Tb927.11.10800 (Domain of unknown function (DUF4496), putative) in Trypanosoma brucei [Tb927.11.10800:mRNA-p1]

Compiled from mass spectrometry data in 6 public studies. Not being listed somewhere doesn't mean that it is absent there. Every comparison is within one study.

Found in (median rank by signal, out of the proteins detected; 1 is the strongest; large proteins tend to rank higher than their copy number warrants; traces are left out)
- bloodstream form: rank 1300 of 3900 (1 study)
- cultured cells: rank 1400 of 3700 (4 studies, 1200 to 2100)

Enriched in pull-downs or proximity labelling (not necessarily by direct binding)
- TbVPS23 pull-down vs untagged control pull-down — anti-GFP pull-downs from cryomilled Trypanosoma brucei cells — 3.2× (n=2)